Drosophila melanogaster Jhbp14 BcDNA.GH05536

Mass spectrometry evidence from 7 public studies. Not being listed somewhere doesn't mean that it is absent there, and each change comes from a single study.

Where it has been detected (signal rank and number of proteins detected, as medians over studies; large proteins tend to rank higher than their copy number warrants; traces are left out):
head [#760 of 5300 (3 studies, 420 to 850)]
whole body [#1300 of 4300 (2 studies, 1200 to 1300)]
larva [#3100 of 5100 (2 studies, 2800 to 3400)]

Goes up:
dissected guts of adult male Drosophila melanogaster; P. entomophila infection (16 h) vs uninfected: 2.5-fold (n=5)